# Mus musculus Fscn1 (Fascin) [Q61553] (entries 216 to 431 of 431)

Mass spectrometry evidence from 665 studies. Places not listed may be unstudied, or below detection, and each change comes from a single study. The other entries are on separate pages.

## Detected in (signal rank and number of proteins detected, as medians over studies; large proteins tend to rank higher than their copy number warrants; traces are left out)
* blood myeloid cells — #2900 of 6000 (1 study)
* reprogrammed hepatocytes — #2300 of 3800 (1 study)
* ileum — #3000 of 6100 (1 study)
* quadriceps muscle — #2600 of 4700 (2 studies, 2300 to 2900)
* liver — #2900 of 5700 (50 studies, middle half 2100 to 3400)
* bone marrow-derived macrophages — #3200 of 6500 (3 studies, 1700 to 3900)
* gastrocnemius muscle — #2600 of 4100 (3 studies, 960 to 2700)
* hepatocytes — #3100 of 5500 (2 studies, 1900 to 4200)
* small intestine — #3900 of 6900 (1 study)
* kidney tubules — #4000 of 6100 (2 studies, 3600 to 4400)
* mammary xenograft tumor (Homo sapiens with Mus musculus) — #4700 of 8100 (1 study)
* B16-F10 cells — #4500 of 7400 (1 study)
* T cells — #4400 of 6800 (2 studies, 3800 to 5100)
* round spermatids — #4900 of 7000 (1 study)

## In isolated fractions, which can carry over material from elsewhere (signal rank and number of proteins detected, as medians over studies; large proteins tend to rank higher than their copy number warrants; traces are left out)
* cortical neuron neurites, neurites — #38 of 4500 (1 study)
* embryonic fibroblasts, cytoplasm — #29 of 2000 (1 study)
* C2C12 cells, nucleus — #58 of 5800 (1 study)
* cortical neuron soma, soma — #65 of 5800 (1 study)
* cerebral cortex, cytosol — #110 of 8200 (1 study)
* C2C12 cells, cytoplasm — #100 of 6900 (1 study)
* astrocytes, culture medium — #97 of 3400 (1 study)
* hippocampus, cytosol — #150 of 7800 (1 study)
* small intestinal epithelial cells, cytosol — #130 of 4900 (1 study)
* hepatic stellate cells, cytosol — #110 of 3100 (1 study)
* cortical neurons, axons — #73 of 1100 (1 study)
* embryonic fibroblasts, membranes — #130 of 3700 (1 study)
* pancreas, extracellular matrix-enriched fraction — #81 of 1200 (1 study)
* pancreatic cancer cells, culture medium — #130 of 2800 (1 study)
* brain endothelial cells, culture medium — #110 of 2000 (1 study)
* embryonic fibroblasts, culture medium — #130 of 2300 (2 studies)
* frontal cortex, synaptosomes — #160 of 3000 (1 study)
* cortical cultures, culture medium (Mus musculus with Human alphaherpesvirus 1) — #160 of 2600 (1 study)
* cerebral cortex, synaptosomes — #250 of 6400 (2 studies, 230 to 270)
* MC38 cells, culture medium — #130 of 1800 (1 study)
* hippocampus, FACS-sorted mossy fiber synaptosomes — #170 of 2400 (1 study)
* 4T1 cells, extracellular vesicles — #120 of 1100 (1 study)
* dermal microvascular endothelial cells, extracellular vesicles — #210 of 3300 (1 study)
* cortical cultures, culture medium — #180 of 2500 (1 study)
* E0771 LM2 cells, plasma membrane — #210 of 3300 (1 study)
* 4T1 cells, big extracellular vesicles — #96 of 620 (1 study)
* hippocampus, soluble fraction — #150 of 1500 (1 study)
* stem cells, chromatin — #260 of 4300 (1 study)
* brain endothelial cells, extracellular vesicles — #290 of 4900 (1 study)
* brain, synaptoneurosomes — #270 of 4300 (1 study)
* cerebral cortex, synaptoneurosomes — #310 of 5500 (2 studies, 150 to 460)
* embryonic stem cells, cytosol — #240 of 3300 (1 study)
* striatum, synaptosomes — #390 of 7800 (1 study)
* pancreatic stellate cells, culture medium — #71 of 260 (1 study)
* embryonic stem cells, nucleus — #300 of 4200 (1 study)
* brain, synaptic vesicles — #270 of 3100 (1 study)
* synaptosomes — #240 of 2300 (2 studies, 240 to 250)
* brain, myelin — #130 of 600 (4 studies, 98 to 400)
* hippocampus, synaptosomes — #360 of 4900 (4 studies, 260 to 620)
* retina outer nuclear layer, outer nuclear layer — #310 of 3200 (1 study)
* 9091 pancreatic cancer cells, culture medium — #300 of 2700 (1 study)
* striatum synaptosomes, synaptosomes — #300 of 2500 (1 study)
* retina, membranes — #390 of 4200 (1 study)
* SCLC cells, extracellular vesicles — #290 of 2300 (1 study)
* retina photoreceptor segments, photoreceptor segments — #360 of 3000 (1 study)
* brain, extracellular vesicles — #240 of 1300 (5 studies, 95 to 640)
* brain microvessels, microvascular fragments — #630 of 9100 (1 study)
* primary myoblasts, cytoplasm — #420 of 3800 (1 study)
* spinal cord, insoluble fraction — #430 of 3800 (1 study)
* striatum, extracellular vesicles — #200 of 790 (1 study)
* brain, amyloid plaques — #180 of 610 (1 study)
* pancreatic cancer cell lines, culture medium — #190 of 650 (1 study)
* Neuro-2a cells, soluble fraction — #270 of 1300 (1 study)
* brain and spinal cord, myelin — #510 of 4400 (1 study)
* hippocampus, P2 membrane fraction — #420 of 2900 (1 study)
* inferior colliculus, synaptosome-enriched P2 fraction — #550 of 4700 (1 study)
* brain, mitochondria — #420 of 2700 (2 studies, 370 to 470)
* striatum, synaptic mitochondria — #260 of 1000 (1 study)
* 8661 pancreatic cancer cells, culture medium — #430 of 2600 (1 study)
* MC3T3-E1 cells, matrix vesicles — #340 of 1600 (1 study)
* Renca cells, extracellular vesicles — #240 of 840 (1 study)
* epiblast stem cells, chromatin — #550 of 4000 (1 study)
* early differentiated embryonic stem cells, chromatin — #580 of 4200 (1 study)
* 3T3-J2 fibroblasts, culture medium — #300 of 1100 (1 study)
* C2C12 myotubes, culture medium — #330 of 1200 (1 study)
* iKras PDAC cells, RNA-bound proteins (OOPS interface) — #450 of 2200 (1 study)
* cultured cancer cell lines, extracellular vesicles — #360 of 1400 (1 study)
* brain, membranes — #590 of 3700 (4 studies, 86 to 840)
* forebrain, integral membranes — #440 of 1900 (1 study)
* cortical neurons, membranes — #440 of 1900 (1 study)
* striatum, synaptic membranes — #540 of 2700 (2 studies, 330 to 740)
* embryonic stem cells, chromatin — #680 of 3900 (4 studies, 520 to 1900)
* pancreas, soluble fraction — #700 of 4000 (1 study)
* tail tendon, soluble fraction — #570 of 2600 (1 study)
* iKras PDAC cells, OOPS organic phase — #600 of 2600 (1 study)
* small intestinal epithelial cells, membranes — #930 of 6400 (1 study)
* hepatic stellate cells, membranes — #760 of 3900 (1 study)
* embryonic stem cells, nuclear extract — #710 of 3200 (2 studies, 370 to 1000)
* heart left ventricle, soluble fraction — #790 of 3800 (1 study)
* pluripotent stem cells, chromatin — #1000 of 5600 (1 study)
* hippocampus, synaptic membranes — #780 of 2900 (1 study)
* prefrontal cortex, synaptic membranes — #810 of 3100 (1 study)
* gonadal white adipocytes, culture medium — #1300 of 6900 (1 study)
* brown adipose tissue, mitochondria — #1100 of 4300 (1 study)
* heart, membranes — #1400 of 4900 (1 study)

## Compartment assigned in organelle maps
* actin cytoskeleton — kidney, liver, E14TG2a cells

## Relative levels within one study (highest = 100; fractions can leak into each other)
* glomerular endothelial cells 100, mesangial cells 16
* telencephalon 100, cerebellum 57, spleen 43, lung 33, down to liver 19
* brain 100, liver 25, kidney 20
* blastocyst 100, morula 57, 8-cell embryo 49, 4-cell embryo 23, down to late 2-cell embryo 17
* microglia 100, cultured microglia 26
* cerebral cortex 100, hippocampus 91, cerebellum 45
* brain 100, liver 16, kidney 15
* brain 100, subcutaneous white adipose tissue 29, gonadal adipose tissue 27, heart 18, down to kidney 4
* sciatic nerve 100, dorsal spinal cord 39, dorsal root ganglion 14, paw skin 13
* fractions of neural stem cells: cytosol 100, whole 50, nucleus 5
* frontal cortex 100, olfactory bulb 98, striatum 92, tectum 79, down to cerebellum 28
* fractions of 4T1 cells: motile vesicles 100, large extracellular vesicles 52, small extracellular vesicles 46, blebbisomes 36, down to 2800 g pellet 31

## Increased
* low-quality vs standard-quality feeder layer, medium at 6 h [conditioned medium of lethally irradiated mouse 3T3-J2 fibroblast feeder cells]: 2.2-fold (n=3)
* 8-cell embryo vs 4-cell embryo [mouse oocytes and preimplantation embryos]: 1.9-fold (n=3)
* TLR9 ligand added vs none, in wild-type B cells stimulated with anti-IgM and anti-CD40 [splenic CD23+ B cells from mice, purified and stimulated in vitro]: 2.9-fold (n=4)
* TLR9 ligand added vs none, in Rock1 knockout B cells stimulated with anti-IgM and anti-CD40 [splenic CD23+ B cells from mice, purified and stimulated in vitro]: 2.8-fold (n=4)
* MHV-A59 infection (16 h) vs mock [GM-CSF-induced bone marrow-derived dendritic cells from mice]: 2.2-fold (n=3)
* LPS (24 h) vs untreated, wild type [bone marrow-derived macrophages from mice]: quantified only in WT LPS 24h (n=3)
* high-fat diet vs normal chow diet [interscapular brown adipose tissue of mice]: 1.5-fold (n=4)
* Igf2 GGCT motif deletion vs wild type [C2C12 mouse myoblast cell lysates]: 1.6-fold
* neonatal vs normal-hearing adult [cochleae of male BALB/c mice vs cochleae of adult male BALB/c mice]: 2.4-fold (n=3)
* wild-type LSD1 rescue vs Lsd1 knockout [mouse CCE embryonic stem cells]: 1.4-fold (n=4)
* COX10 knockout vs wild type [gastrocnemius muscle of adult male mice]: 1.6-fold (n=3)
* 96 h vs 0 h [mouse embryonic stem cell-derived gastruloids]: 1.7-fold (n=3)
* 120 h vs 0 h [mouse embryonic stem cell-derived gastruloids]: 2-fold (n=3)
* Bud23 knockout (Mck-Cre) vs Cre-negative littermate control [hearts of 26-day-old Bud23 fl/fl mice]: 1.7-fold (n=3)
* cardiac-specific Cox10 knockout vs wild type [heart of young mice]: 1.3-fold (n=5)
* unilateral ureteral obstruction vs sham operation [kidney of adult mice]: 97-fold (n=5)
* young plasma sEV injection vs PBS injection [kidney of 21-month-old male C57BL/6J mice]: 1.4-fold (n=4)
* liver-specific Uox knockout vs control [kidney of mice with hepatocyte-specific Uox deletion and control mice]: 1.7-fold (n=6)
* high-fat diet, L-NAME and chronic hypoxia vs standard chow diet [left ventricle of adult mice]: 1.8-fold (n=5)
* hepatocyte-specific HyD-LIR-Venus expression (Alb-Cre) vs HyD-LIR flox/flox control without Cre [livers of 5-week-old HyD-LIR flox/flox mice]: 1.9-fold
* CCl4 vs olive oil control [liver of male C57BL/6 mice]: 1.5-fold (n=3)
* MYC-driven hepatocellular carcinoma (MYC on) vs normal liver (MYC off) [liver of LAP-tTA/tetO-MYC mice]: 2-fold (n=9)
* hepatocyte-specific Atg7 knockout vs control [cytoplasmic fraction of livers from 3-month-old C57BL/6 mice]: 1.8-fold
* hepatocyte Atg7 knockout with p62 S351A vs control [cytoplasmic fraction of livers from 3-month-old C57BL/6 mice]: 1.8-fold
* fast food-mimicking diet vs low-fat diet, both at 22 °C for 24 weeks [liver of adult male mice]: 1.8-fold (n=6)
* Nedd4-2 conditional knockout vs control, both on vehicle food [lungs of adult mice with doxycycline-inducible Nedd4-2 deletion in lung epithelial cells and littermate controls]: 1.8-fold (n=8)
* bleomycin-induced fibrosis at day 28 vs healthy day 0 [lung tissue of mice]: 1.9-fold (n=4)
* bleomycin (21 days) vs PBS, in wild type [lung of adult C57BL/6J mice]: 1.5-fold (n=3)
* R3327-5'A cell injection (lung metastases) vs PBS injection [tumor interstitial fluid from lungs of adult mice]: 12-fold (n=5)
* brigatinib vs DMSO [mouse lung tumor-derived cells expressing Eml4-Alk variant 1]: 2.6-fold (n=4)
* lorlatinib vs DMSO [mouse lung tumor-derived cells expressing Eml4-Alk variant 1]: 3.6-fold (n=4)
* Ndufs4 knockout vs non-targeting control [allograft tumors of mouse melanoma cells grown in C57BL/6 mice]: 1.4-fold (n=4)
* 8F mini-oocytes (day 21) vs in vivo fully grown oocytes [oocyte-like cells (mini-oocytes) induced in culture from mouse embryonic stem cells vs fully grown oocytes collected from ovaries of mice]: 3.5-fold (n=3)
* CpG vs mock [MutuDC dendritic cell line from mouse]: 53-fold (n=3)
* cycloheximide vs control [mouse NIH/3T3 fibroblasts]: 2.2-fold (n=4)
* postnatal day 5 vs day 2 [oocytes isolated from mouse ovaries]: 2.4-fold (n=6)
* postnatal day 10 vs day 5 [oocytes isolated from mouse ovaries]: 2.2-fold (n=6)
* postnatal day 15 vs day 10 [oocytes isolated from mouse ovaries]: 3-fold (n=6)
* cerulein-induced acute pancreatitis vs sham [pancreas of mice]: 2-fold (n=6)
* RANKL vs no RANKL, both with M-CSF and arginine [preosteoclasts derived from mouse bone marrow cells cultured with M-CSF]: 9.1-fold (n=4)
* treated vs untreated [proximal colon of mice]: 1.7-fold (n=8)
* Mfn2 knockout vs control, at 8 weeks [YFP-high sorted Purkinje neurons of mice]: 2-fold (n=3)
* high-fat diet, L-NAME and chronic hypoxia vs standard chow diet [right ventricle of adult mice]: 2-fold (n=4)
* chronic hypoxia added to high-fat diet and L-NAME vs high-fat diet and L-NAME alone [right ventricle of adult mice]: 1.9-fold (n=5)
* hypoxia vs normoxia, wild type [murine T cells]: 5.5-fold (n=4)

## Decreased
* Eif4a1 knockout vs wild type [splenic B cells from Cd23-cre mice activated for 24 h on CD40L-expressing feeder cells with IL-4]: 1.6-fold (n=3)
* blastocyst vs full-grown oocyte [blastocysts from C57BL/6J female x PWK/PhJ male mice, cultured in vitro from 8-cell embryos vs full-grown oocytes of C57BL/6J female mice]: 2.5-fold (n=2)
* CPT1 inhibitor vs none, both under mTOR inhibitor for 5 days [single pre-implantation mouse embryos]: 2.1-fold (n=4)
* FOXO inhibitor vs none, both with L-carnitine under mTOR inhibitor for 5 days [single pre-implantation mouse embryos]: 1.9-fold (n=5)
* aged vs postnatal day 25 [brain of mice]: 2.5-fold (n=3)
* insulin (10 nM, 6 h) vs untreated [conditioned serum-free medium of differentiated C2C12 myotubes]: 1.8-fold (n=5)
* CYLD-deficient vs wild-type, day 3 of reprogramming [mouse embryonic fibroblasts and early iPSC colonies during reprogramming with Yamanaka factors]: 1.6-fold (n=3)
* CYLD-deficient vs wild-type, day 4 of reprogramming [mouse embryonic fibroblasts and early iPSC colonies during reprogramming with Yamanaka factors]: 1.7-fold (n=3)
* Dmxl1 and Dmxl2 double knockout vs control sgRNA [conditioned Opti-MEM medium (secretome) of doxycycline-induced Cas9 mouse embryonic fibroblasts]: 2.3-fold (n=5)
* Lsd1 knockout vs wild type [mouse CCE embryonic stem cells]: 1.3-fold (n=4)
* epiblast-like cells (48 h differentiation) vs naive embryonic stem cells, both wild type [epiblast-like cells differentiated for 48 h from mouse J1 embryonic stem cells vs naive mouse J1 embryonic stem cells cultured in 2i/LIF]: 1.8-fold (n=3)
* medium from Atg7 knockout adipocytes vs medium from wild type adipocytes, both on high-fat diet [medium conditioned for 24 h by gonadal white adipose tissue adipocytes from high-fat-diet-fed mice]: 2-fold (n=4)
* 4 weeks vs 1 week of age [kidney of C57BL/6J mice]: 4.5-fold (n=10)
* 4 weeks vs 1 week of age [liver of C57BL/6J mice]: 1.9-fold (n=10)
* pirfenidone vs vehicle in Nedd4-2 conditional knockout mice [lungs of adult mice with doxycycline-inducible Nedd4-2 deletion in lung epithelial cells and littermate controls]: 1.6-fold (n=8)
* tirapazamine-resistant subline (kept in 5 µM tirapazamine) vs parental line [mouse MH22a hepatoma cells]: 1.7-fold (n=3)
* APP NL-G-F knock-in vs wild type, 6 months old [CD11b-positive microglia isolated from cerebrum of mice]: 1.8-fold (n=3)
* APP NL-G-F knock-in vs wild type, 12 months old [CD11b-positive microglia isolated from cerebrum of mice]: 2.1-fold (n=3)
* 14-week-old vs 4-week-old females [paw skin (dermis and epidermis) of C57BL/6J mice]: 2-fold (n=4)
* recombinant arginase 1 (arginine depletion) vs none, both with RANKL and M-CSF [preosteoclasts derived from mouse bone marrow cells cultured with M-CSF]: 3.4-fold (n=4)
* R6/2 vs non-carrier, both with astrocyte-targeted ZFP [striatum of mice]: 1.7-fold (n=3)
* glutamatergic neuron-specific Fbxo7 knockout vs wild type [synaptic membrane fraction from striatum of mice]: 1.6-fold (n=3)

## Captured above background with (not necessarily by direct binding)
* Myc-BirA*-TRIM67 deltaRING pull-down vs Myc-BirA* alone [streptavidin pull-downs of biotinylated proteins from cultured mouse embryonic cortical neurons]: 2-fold (n=2)
* V5-ETV1 anti-V5 pull-down vs V5 peptide-competed control [anti-V5 immunoprecipitates from mouse embryonic fibroblasts expressing V5-tagged ETV1]: 17-fold (n=2)
* anti-GR pull-down vs IgG pull-down, in wild-type cells [anti-GR ChIP pull-downs from mouse embryonic fibroblasts]: 2.4-fold (n=3)
* BirA*-Roquin-1 pull-down vs BirA* alone [streptavidin pull-downs of BirA*-fusion proximity labeling in mouse embryonic fibroblasts (MEFs)]: 7.7-fold (n=4)
* HDAC1-FLAG pull-down vs control pull-down [anti-FLAG pull-downs from mouse embryonic fibroblasts]: 2.7-fold (n=4)
* BirA*-LSD1 pull-down vs BirA*-NLS, retinoic acid for 24 h [streptavidin pull-downs from mouse embryonic stem cells stably expressing BirA* fusion proteins]: 3.6-fold (n=4)
* EGFP-Fis1 pull-down vs EGFP-OMP25 pull-down [anti-GFP pull-downs from mouse fibroblasts expressing EGFP-tagged bait]: 20-fold (n=3)
* APEX2-CCNF biotinylation with biotin-phenol vs without biotin-phenol [streptavidin pull-downs from mouse N2a cells stably expressing myc-APEX2-CCNF]: 2.7-fold (n=3)
* BIN1 isoform 1-TurboID vs cytosolic TurboID proximity labeling [streptavidin pull-downs of TurboID-biotinylated proteins from mouse N2a neuroblastoma cells stably expressing TurboID, labelled with 50 µM biotin for 30 min]: 2.3-fold (n=3)

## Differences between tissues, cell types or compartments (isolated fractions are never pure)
* big EVs vs small EVs [Mus musculus 4T1 cells]: 2.2-fold higher (n=3)
* MoVes vs small EVs [extracellular vesicles from mouse 4T1 breast cancer cells]: 2.4-fold higher (n=3)
* MoVes vs large EVs [extracellular vesicles from mouse 4T1 breast cancer cells]: 1.6-fold higher (n=3)
* brain capillary fraction vs whole brain lysate [Mus musculus]: 6.2-fold lower (n=4)
* isolated brain endothelial cells vs full brain tissue [Mus musculus]: 14-fold lower (n=4)
* cerebellum vs hippocampus, males [Mus musculus synaptic membranes]: 1.7-fold lower (n=4)
* cerebellum vs frontal cortex [Mus musculus]: 3.4-fold lower (n=8)
* cTECs vs mTECs [Mus musculus]: 3.4-fold lower (n=3)
* dentate gyrus granule cells vs CA pyramidal cells [Mus musculus]: 1.6-fold higher (n=2)
* dorsal spinal cord vs dorsal root ganglia [Mus musculus]: 2.8-fold higher (n=6)
* hippocampus vs cerebral cortex [Mus musculus]: 1.6-fold lower (n=16)
* kidney vs brain [Mus musculus]: 5-fold lower (n=2)
* kidney vs brain [Mus musculus]: 6.8-fold lower (n=2)
* kidney vs liver, ZT4 [Mus musculus nuclear extract]: 1.6-fold lower (n=3)
* liver vs brain [Mus musculus]: 4-fold lower (n=2)
* liver vs brain [Mus musculus]: 6.5-fold lower (n=2)
* mesangial cells vs endothelial cells [Mus musculus]: 5.3-fold lower (n=5)
* nucleus vs whole cell input [mouse neural stem cells]: 9.2-fold lower (n=4)
* nucleus vs cytosol [mouse neural stem cells]: 19-fold lower (n=4)
* pDC vs cDC2 [Mus musculus]: 5.7-fold lower (n=4)
* podocytes vs endothelial cells [Mus musculus]: quantified only in endothelial (n=5)
* epithelial cell-enriched fraction vs whole jejunum tissue [Mus musculus]: 2.1-fold lower (n=9)
* telencephalon vs cerebellum [Mus musculus]: 1.8-fold higher (n=4)

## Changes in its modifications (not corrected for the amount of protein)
* S127 phosphorylation (Q61553): 450 mOsm/l medium vs 350 mOsm/l control, both at 37 °C [quiescent primary lung fibroblasts from mice, grown to confluence in culture]: 1.6-fold lower (n=2)
* S127 phosphorylation (Q61553): 32 °C vs 37 °C, both in 350 mOsm/l medium [quiescent primary lung fibroblasts from mice, grown to confluence in culture]: 1.6-fold lower (n=2)
* S39 phosphorylation (Q61553): dexamethasone vs untreated, both insulin-stimulated [mouse 3T3-L1 adipocytes differentiated in culture]: 1.8-fold lower (n=4)
* S39 phosphorylation (Q61553): dexamethasone vs untreated, both unstimulated [mouse 3T3-L1 adipocytes differentiated in culture]: 1.7-fold lower (n=4)
* S39 phosphorylation (Q61553): 32 °C vs 37 °C, both in 350 mOsm/l medium [quiescent primary lung fibroblasts from mice, grown to confluence in culture]: 1.6-fold lower (n=2)